**ribD (Bifunctional diaminohydroxyphosphoribosylaminopyrimidine deaminase/5-amino-6-(5-phosphoribosylamino)uracil reductase), Yersinia pestis**

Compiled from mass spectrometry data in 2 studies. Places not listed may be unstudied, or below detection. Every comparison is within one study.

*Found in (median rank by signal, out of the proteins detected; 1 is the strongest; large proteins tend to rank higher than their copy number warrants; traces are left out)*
- cultured cells; no. 1100 of 1600 (1 study)

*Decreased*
- hdfR deletion vs wild type, grown at 21 °C — Yersinia pestis KIM10+ grown in LB broth at 21 °C to mid-exponential phase — 1.9-fold (n=5)
- hdfR deletion vs wild type, grown at 37 °C — Yersinia pestis KIM10+ grown in LB broth at 37 °C to mid-exponential phase — 2.3-fold (n=5)